cox-5b – Cytochrome OXidase assembly protein, Caenorhabditis elegans

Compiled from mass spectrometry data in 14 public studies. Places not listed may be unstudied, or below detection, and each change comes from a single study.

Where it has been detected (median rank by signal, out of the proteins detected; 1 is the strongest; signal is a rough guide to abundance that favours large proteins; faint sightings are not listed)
  adult worm	#280 of 2100 (1 study)
  L4 larva	#500 of 1700 (1 study)
  intestine	#620 of 2100 (1 study)
  whole animal	#1000 of 5200 (2 studies, 850 to 1200)
  whole organism	#1200 of 4500 (5 studies, 730 to 2000)
  gonad	#920 of 2500 (1 study)
  young adult	#1500 of 4900 (1 study)

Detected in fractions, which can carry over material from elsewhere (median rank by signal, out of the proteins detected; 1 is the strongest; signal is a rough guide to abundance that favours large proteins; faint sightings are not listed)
  whole animal, polysomes	#370 of 2900 (1 study)

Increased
  polysome fraction of Caenorhabditis elegans; GCN1 mutant vs wild type, young: 1.9x (n=3)

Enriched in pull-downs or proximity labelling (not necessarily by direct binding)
  immunoprecipitates from wild-type Caenorhabditis elegans at day 5 of adulthood; anti-Lys48-linked polyubiquitin IP vs anti-FLAG control IP: quantified only in K48 polyUb IP (n=3)
  TurboID proximity-labelling pull-downs from adult Caenorhabditis elegans; TurboID::PRG-1 pull-down vs TurboID::PIE-1 3'UTR control: 6.1x (n=3)

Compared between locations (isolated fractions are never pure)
  Caenorhabditis elegans; gonad vs intestine, single-worm tissue: 2.4x lower (n=6)
  Caenorhabditis elegans; gonad vs intestine, tissue pooled from five worms: 2.9x lower (n=4)